Rattus norvegicus Eng (Endoglin) [Q6Q3E8]

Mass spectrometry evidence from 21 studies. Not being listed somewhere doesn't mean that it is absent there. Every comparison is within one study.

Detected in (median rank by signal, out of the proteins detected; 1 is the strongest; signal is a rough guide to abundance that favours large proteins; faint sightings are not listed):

- cardiac fibroblasts; #690 of 2800 (1 study)
- lung; #1200 of 7600 (2 studies)
- glomerulus; #1200 of 6200 (1 study)
- cardiomyocytes; #1400 of 4000 (3 studies, 1400 to 2800)
- left atrium; #1700 of 5600 (1 study)
- right atrium; #1800 of 5700 (1 study)
- kidney; #2100 of 7300 (3 studies, 1700 to 3000)
- cardiomyocyte-neuron co-culture; #1500 of 2500 (1 study)
- heart left ventricle; #1800 of 3300 (2 studies, 1700 to 1900)
- liver; #2300 of 5300 (2 studies, 1500 to 3100)
- heart; #2600 of 6400 (3 studies, 2500 to 2600)
- primitive heart tube; #2800 of 7100 (1 study)
- atrial cardiomyocytes; #2400 of 4400 (1 study)
- right ventricle; #2800 of 5300 (1 study)
- left ventricle; #2800 of 5400 (1 study)
- kidney tubules; #3100 of 5900 (1 study)
- submandibular gland; #3100 of 4700 (1 study)
- neurointermediate lobe of pituitary; #5200 of 7800 (1 study)

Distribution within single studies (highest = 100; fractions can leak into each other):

- left atrium 100, right atrium 78, right ventricle 33, left ventricle 30
- lung 100, kidney 49, testis 12

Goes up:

- Tbx18 transduction vs GFP transduction — neonatal rat ventricular myocytes in culture — 1.7× (n=5)

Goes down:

- angiotumoroid (tumor cells plus microvascular fragments) vs microvascular fragment spheroid — angiotumoroids of primary rat breast tumor cells co-cultured with adipose-derived microvascular fragments in low-attachment culture vs spheroids of rat adipose-derived microvascular fragments grown in low-attachment culture — 1.5× (n=4)

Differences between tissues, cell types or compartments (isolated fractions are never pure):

- cardiac fibroblasts vs cardiomyocytes — Rattus norvegicus — 3× higher (n=3)
- tubules vs glomeruli, after ex vivo perifusion — Rattus norvegicus — 7.6× lower (n=3)
- left atrium vs left ventricle — heart tissue of rats — 2.7× higher (n=3)
- lung vs kidney — Rattus norvegicus — 1.9× higher (n=4)
- right atrium vs right ventricle — heart tissue of rats — 2.4× higher (n=3)
- testis vs kidney — Rattus norvegicus — 3.6× lower (n=4)